== Xenopus tropicalis Annexin (anxa11) [Q6DJ57] ==

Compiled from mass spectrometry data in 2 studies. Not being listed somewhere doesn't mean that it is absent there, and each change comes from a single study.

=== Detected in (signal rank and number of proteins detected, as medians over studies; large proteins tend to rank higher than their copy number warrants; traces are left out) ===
* toe tip  #270 of 2300 (1 study)
* toe tip with claw  #280 of 2100 (1 study)
* back skin  #380 of 2100 (1 study)

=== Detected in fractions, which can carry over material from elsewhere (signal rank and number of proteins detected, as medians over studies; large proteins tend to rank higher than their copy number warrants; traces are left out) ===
* skin, stratum corneum  #180 of 1200 (1 study)